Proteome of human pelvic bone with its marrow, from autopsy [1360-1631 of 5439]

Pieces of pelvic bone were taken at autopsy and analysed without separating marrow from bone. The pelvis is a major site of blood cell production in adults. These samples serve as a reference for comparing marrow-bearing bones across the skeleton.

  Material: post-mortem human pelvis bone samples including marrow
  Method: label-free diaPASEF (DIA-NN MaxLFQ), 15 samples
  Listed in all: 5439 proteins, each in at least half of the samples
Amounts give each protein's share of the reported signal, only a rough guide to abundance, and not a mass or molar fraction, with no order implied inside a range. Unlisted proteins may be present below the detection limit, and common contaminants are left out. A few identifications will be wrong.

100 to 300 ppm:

| Gene | Protein name |
| --- | --- |
| ABCB10 | ATP-binding cassette sub-family B member 10, mitochondrial |
| ABCF1 | ATP-binding cassette sub-family F member 1 |
| ADA2 | Adenosine deaminase 2 |
| ADD2 | Beta-adducin |
| ALDH3A2 | Aldehyde dehydrogenase family 3 member A2 |
| ARCN1 | Coatomer subunit delta |
| ATAD3B/ATAD3A | ATPase family AAA domain-containing protein 3B |
| CFAP251 | Cilia- and flagella-associated protein 251 |
| CMA1 | Chymase |
| COL12A1 | Collagen alpha-1(XII) chain |
| COX7A2 | Cytochrome c oxidase subunit 7A2, mitochondrial |
| CTBS | Di-N-acetylchitobiase |
| DCTN1 | Dynactin subunit 1 |
| DCTN2 | Dynactin subunit 2 |
| EFR3A | Protein EFR3 homolog A |
| F2 | Prothrombin |
| GALK1 | Galactokinase |
| JCHAIN | Immunoglobulin J chain |
| MCTS1 | Malignant T-cell-amplified sequence 1 |
| MYDGF | Myeloid-derived growth factor |
| NDUFA8 | NADH dehydrogenase [ubiquinone] 1 alpha subcomplex subunit 8 |
| NDUFS4 | NADH dehydrogenase [ubiquinone] iron-sulfur protein 4, mitochondrial |
| NOL9 | Polynucleotide 5'-hydroxyl-kinase NOL9 |
| NUDT5 | ADP-sugar pyrophosphatase |
| PICALM | Phosphatidylinositol-binding clathrin assembly protein |
| PLS1 | Plastin-1 |
| PRMT5 | Protein arginine N-methyltransferase 5 |
| PSMB10 | Proteasome subunit beta type-10 |
| PUF60 | Poly(U)-binding-splicing factor PUF60 |
| RAB2B | Ras-related protein Rab-2B |
| RAD23A | UV excision repair protein RAD23 homolog A |
| RMDN3 | Regulator of microtubule dynamics protein 3 |
| SEC22B | Vesicle-trafficking protein SEC22b |
| SERBP1 | SERPINE1 mRNA-binding protein 1 |
| SMARCA5 | SWI/SNF-related matrix-associated actin-dependent regulator of chromatin subfamily A member 5 |
| SRSF10 | Serine/arginine-rich splicing factor 10 |
| TAX1BP1 | Tax1-binding protein 1 |
| TJP2 | Tight junction protein 2 |
| TMED4 | Transmembrane emp24 domain-containing protein 4 |
| TWF2 | Twinfilin-2 |

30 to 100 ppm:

| Symbol | Name |
| --- | --- |
| A0A0G2JRQ6 | Ig-like domain-containing protein |
| AARS1 | Alanine--tRNA ligase, cytoplasmic |
| ABLIM1 | Actin-binding LIM protein 1 |
| ACAD9 | Complex I assembly factor ACAD9, mitochondrial |
| ACADS | Short-chain specific acyl-CoA dehydrogenase, mitochondrial |
| ACO1 | Cytoplasmic aconitate hydratase |
| ACOT2/ACOT1 | Acyl-coenzyme A thioesterase 2, mitochondrial |
| ACSS1 | Acetyl-coenzyme A synthetase 2-like, mitochondrial |
| ACTN2 | Alpha-actinin-2 |
| ACTR1B/ACTR1A | Beta-centractin |
| ACTR8 | Actin-related protein 8 |
| ADGRE5 | Adhesion G protein-coupled receptor E5 |
| ADISSP | Adipose-secreted signaling protein |
| ADSL | Adenylosuccinate lyase |
| AFG3L2 | Mitochondrial inner membrane m-AAA protease component AFG3L2 |
| AIMP2 | Aminoacyl tRNA synthase complex-interacting multifunctional protein 2 |
| AIP | AH receptor-interacting protein |
| ALDH18A1 | Delta-1-pyrroline-5-carboxylate synthase |
| ALDH1L1 | Cytosolic 10-formyltetrahydrofolate dehydrogenase |
| ALPL | Alkaline phosphatase, tissue-nonspecific isozyme |
| AMPD2 | AMP deaminase 2 |
| APOH | Beta-2-glycoprotein 1 |
| ARAP1 | Arf-GAP with Rho-GAP domain, ANK repeat and PH domain-containing protein 1 |
| ARHGAP35 | Rho GTPase-activating protein 35 |
| ARHGAP45 | Rho GTPase-activating protein 45 |
| ASS1 | Argininosuccinate synthase |
| ATG7 | Ubiquitin-like modifier-activating enzyme ATG7 |
| ATP1B3 | Sodium/potassium-transporting ATPase subunit beta-3 |
| ATP5F1E/ATP5F1EP2 | ATP synthase F(1) complex subunit epsilon, mitochondrial |
| ATP5ME | ATP synthase F(0) complex subunit e, mitochondrial |
| ATP5PF | ATP synthase peripheral stalk subunit F6, mitochondrial |
| ATP6V1D | V-type proton ATPase subunit D |
| BOLA2 | BolA-like protein 2 |
| BRD10 | Uncharacterized bromodomain-containing protein 10 |
| BUB3 | Mitotic checkpoint protein BUB3 |
| C5 | Complement C5 |
| C9 | Complement component C9 |
| CAPN2 | Calpain-2 catalytic subunit |
| CCAR2 | Cell cycle and apoptosis regulator protein 2 |
| CD38 | ADP-ribosyl cyclase/cyclic ADP-ribose hydrolase 1 |
| CD9 | CD9 antigen |
| CDK6 | Cyclin-dependent kinase 6 |
| CENPF | Centromere protein F |
| CEP192 | Centrosomal protein of 192 kDa |
| CEP85 | Centrosomal protein of 85 kDa |
| CHAD | Chondroadherin |
| CHMP4B | Charged multivesicular body protein 4b |
| CNOT3 | CCR4-NOT transcription complex subunit 3 |
| COL18A1 | Collagen alpha-1(XVIII) chain |
| COMT | Catechol O-methyltransferase |
| COPS2 | COP9 signalosome complex subunit 2 |
| CPSF1 | Cleavage and polyadenylation specificity factor subunit 1 |
| CPSF6 | Cleavage and polyadenylation specificity factor subunit 6 |
| CYP4F3 | Cytochrome P450 4F3 |
| DAZAP1 | DAZ-associated protein 1 |
| DCN | Decorin |
| DCUN1D1 | DCN1-like protein 1 |
| DDAH2 | Putative hydrolase DDAH2 |
| DDX21 | Nucleolar RNA helicase 2 |
| DIABLO | Diablo IAP-binding mitochondrial protein |
| DNAJC5 | DnaJ homolog subfamily C member 5 |
| DNPEP | Aspartyl aminopeptidase |
| DOK3 | Docking protein 3 |
| DPP3 | Dipeptidyl peptidase 3 |
| DSTN | Destrin |
| ECHDC1 | Ethylmalonyl-CoA decarboxylase |
| EDF1 | Endothelial differentiation-related factor 1 |
| EIF1B/EIF1 | Eukaryotic translation initiation factor 1b |
| EIF3J | Eukaryotic translation initiation factor 3 subunit J |
| EIF4G2 | Eukaryotic translation initiation factor 4 gamma 2 |
| EIF5B | Eukaryotic translation initiation factor 5B |
| ELAC2 | Zinc phosphodiesterase ELAC protein 2 |
| ELOC | Elongin-C |
| ETF1 | Eukaryotic peptide chain release factor subunit 1 |
| FES | Tyrosine-protein kinase Fes/Fps |
| FH | Fumarate hydratase, mitochondrial |
| FMNL1 | Formin-like protein 1 |
| FN3K | Fructosamine-3-kinase |
| FUBP3 | Far upstream element-binding protein 3 |
| FUCA1 | Tissue alpha-L-fucosidase |
| GCN1 | Stalled ribosome sensor GCN1 |
| GMPPA | Mannose-1-phosphate guanylyltransferase regulatory subunit alpha |
| GMPPB | Mannose-1-phosphate guanylyltransferase catalytic subunit beta |
| GMPR2 | GMP reductase 2 |
| GNA13 | Guanine nucleotide-binding protein subunit alpha-13 |
| GNG12 | Guanine nucleotide-binding protein G(I)/G(S)/G(O) subunit gamma-12 |
| GP1BA | Platelet glycoprotein Ib alpha chain |
| GRK2 | Beta-adrenergic receptor kinase 1 |
| GTF2I | General transcription factor II-I |
| HBG2 | Hemoglobin subunit gamma-2 |
| HBQ1 | Hemoglobin subunit theta-1 |
| HCFC1 | Host cell factor 1 |
| HIBCH | 3-hydroxyisobutyryl-CoA hydrolase, mitochondrial |
| HS1BP3 | HCLS1-binding protein 3 |
| HSD17B12 | Very-long-chain 3-oxoacyl-CoA reductase |
| HSPG2 | Basement membrane-specific heparan sulfate proteoglycan core protein |
| HUWE1 | E3 ubiquitin-protein ligase HUWE1 |
| IDH3A | Isocitrate dehydrogenase [NAD] subunit alpha, mitochondrial |
| IFI16 | Gamma-interferon-inducible protein 16 |
| IGF2R | Cation-independent mannose-6-phosphate receptor |
| IGLV8-61 | Immunoglobulin lambda variable 8-61 |
| IL18 | Interleukin-18 |
| INCENP | Inner centromere protein |
| ISOC1 | Isochorismatase domain-containing protein 1 |
| KIF16B | Kinesin-like protein KIF16B |
| KIF5B | Kinesin-1 heavy chain |
| KNTC1 | Kinetochore-associated protein 1 |
| LAMC1 | Laminin subunit gamma-1 |
| LAMTOR3 | Ragulator complex protein LAMTOR3 |
| LDHAL6B | L-lactate dehydrogenase A-like 6B |
| LGALS9 | Galectin-9 |
| LHPP | Phospholysine phosphohistidine inorganic pyrophosphate phosphatase |
| LIPE | Hormone-sensitive lipase |
| LPCAT2 | Lysophosphatidylcholine acyltransferase 2 |
| LPXN | Leupaxin |
| LRPAP1 | Alpha-2-macroglobulin receptor-associated protein |
| LUC7L/LUC7L2 | Putative RNA-binding protein Luc7-like 1 |
| LXN | Latexin |
| LYN | Tyrosine-protein kinase Lyn |
| LZIC | Protein LZIC |
| MACF1 | Microtubule-actin cross-linking factor 1, isoforms 1/2/3/4/5 |
| MAOA | Amine oxidase [flavin-containing] A |
| MAP1LC3B2/MAP1LC3B | Microtubule-associated protein 1 light chain 3 beta 2 |
| MESD | LRP chaperone MESD |
| MGLL | Monoglyceride lipase |
| MOB1B/MOB1A | MOB kinase activator 1B |
| MRE11 | Double-strand break repair protein MRE11 |
| MRTO4 | mRNA turnover protein 4 homolog |
| MSH2 | DNA mismatch repair protein Msh2 |
| MT-ND4 | NADH-ubiquinone oxidoreductase chain 4 |
| MTPN | Myotrophin |
| MYL4 | Myosin light chain 4 |
| NAA15 | N-alpha-acetyltransferase 15, NatA auxiliary subunit |
| NDUFS5 | NADH dehydrogenase [ubiquinone] iron-sulfur protein 5 |
| NEB | Nebulin |
| NENF | Neudesin |
| NIF3L1 | NIF3-like protein 1 |
| NIPSNAP3A | Protein NipSnap homolog 3A |
| NLRC4 | NLR family CARD domain-containing protein 4 |
| NOP56 | Nucleolar protein 56 |
| NOP58 | Nucleolar protein 58 |
| NUDC | Nuclear migration protein nudC |
| PABPC4 | Polyadenylate-binding protein 4 |
| PC | Pyruvate carboxylase, mitochondrial |
| PCCB | Propionyl-CoA carboxylase beta chain, mitochondrial |
| PDLIM5 | PDZ and LIM domain protein 5 |
| PDS5A | Sister chromatid cohesion protein PDS5 homolog A |
| PEF1 | Peflin |
| PEPD | Xaa-Pro dipeptidase |
| PFKM | ATP-dependent 6-phosphofructokinase, muscle type |
| PGM2L1 | Glucose 1,6-bisphosphate synthase |
| PHGDH | D-3-phosphoglycerate dehydrogenase |
| PHKA1 | Phosphorylase b kinase regulatory subunit alpha, skeletal muscle isoform |
| PI4KA | Phosphatidylinositol 4-kinase alpha |
| PIGT | GPI-anchor transamidase component PIGT |
| PKHD1 | Fibrocystin |
| PLOD3 | Multifunctional procollagen lysine hydroxylase and glycosyltransferase LH3 |
| PLS3 | Plastin-3 |
| PPIH | Peptidyl-prolyl cis-trans isomerase H |
| PPOX | Protoporphyrinogen oxidase |
| PPP1CA | Serine/threonine-protein phosphatase PP1-alpha catalytic subunit |
| PPP3CA | Protein phosphatase 3 catalytic subunit alpha |
| PTPN11 | Tyrosine-protein phosphatase non-receptor type 11 |
| PTPRJ | Receptor-type tyrosine-protein phosphatase eta |
| QKI | KH domain-containing RNA-binding protein QKI |
| RAB18 | Ras-related protein Rab-18 |
| RBBP7 | Histone-binding protein RBBP7 |
| RBM14 | RNA-binding protein 14 |
| RBM25 | RNA-binding protein 25 |
| RBMX/RBMXL1 | RNA-binding motif protein, X chromosome |
| RCN2 | Reticulocalbin-2 |
| RDX | Radixin |
| RHEB | GTP-binding protein Rheb |
| RNPS1 | RNA-binding protein with serine-rich domain 1 |
| RP2 | Protein XRP2 |
| RPA2 | Replication protein A 32 kDa subunit |
| RPS27L | Ribosomal protein eS27-like |
| S100A10 | Protein S100-A10 |
| SAE1 | SUMO-activating enzyme subunit 1 |
| SAP30 | Histone deacetylase complex subunit SAP30 |
| SART3 | Spliceosome associated factor 3, U4/U6 recycling protein |
| SDR39U1 | Epimerase family protein SDR39U1 |
| SEC23A | Protein transport protein Sec23A |
| SEC62 | Translocation protein SEC62 |
| SEPTIN2 | Septin-2 |
| SEPTIN6/SEPTIN11 | Septin-6 |
| SERPINF2 | Alpha-2-antiplasmin |
| SF3A3 | Splicing factor 3A subunit 3 |
| SFXN1 | Sideroflexin-1 |
| SH2D3C | SH2 domain-containing protein 3C |
| SIGLEC1 | Sialoadhesin |
| SKIC8 | Superkiller complex protein 8 |
| SLC25A11 | Mitochondrial 2-oxoglutarate/malate carrier protein |
| SLC2A3 | Solute carrier family 2, facilitated glucose transporter member 3 |
| SLC44A2 | Choline transporter-like protein 2 |
| SMC4 | Structural maintenance of chromosomes protein 4 |
| SNRPA | U1 small nuclear ribonucleoprotein A |
| SNX2 | Sorting nexin-2 |
| SORD | Sorbitol dehydrogenase |
| SPARC | SPARC |
| SRPRA | Signal recognition particle receptor subunit alpha |
| SRPRB | Signal recognition particle receptor subunit beta |
| SRSF4 | Serine/arginine-rich splicing factor 4 |
| SRSF6 | Serine/arginine-rich splicing factor 6 |
| STK10 | Serine/threonine-protein kinase 10 |
| STK17B | Serine/threonine-protein kinase 17B |
| SUMO3 | Small ubiquitin-related modifier 3 |
| SYK | Tyrosine-protein kinase SYK |
| TARDBP | TAR DNA-binding protein 43 |
| TCN1 | Transcobalamin-1 |
| THRAP3 | Thyroid hormone receptor-associated protein 3 |
| TIPRL | TIP41-like protein |
| TMCO1 | Calcium load-activated calcium channel |
| TNNT3 | Troponin T, fast skeletal muscle |
| TNS1 | Tensin-1 |
| TRIM10 | Tripartite motif-containing protein 10 |
| TRIM25 | E3 ubiquitin/ISG15 ligase TRIM25 |
| TUBB2A/TUBB2B | Tubulin beta-2A chain |
| TUBB3 | Tubulin beta-3 chain |
| TUBB6 | Tubulin beta-6 chain |
| UBA2 | SUMO-activating enzyme subunit 2 |
| UBA6 | Ubiquitin-like modifier-activating enzyme 6 |
| UBAC1 | Ubiquitin-associated domain-containing protein 1 |
| UPF1 | Regulator of nonsense transcripts 1 |
| USP7 | Ubiquitin carboxyl-terminal hydrolase 7 |
| VPS11 | Vacuolar protein sorting-associated protein 11 homolog |
| VPS4A | Vacuolar protein sorting-associated protein 4A |
| VPS4B | Vacuolar protein sorting-associated protein 4B |
| VWF | von Willebrand factor |
| WBP2 | WW domain-binding protein 2 |
| WDR5 | WD repeat-containing protein 5 |
| ZBTB20 | Zinc finger and BTB domain-containing protein 20 |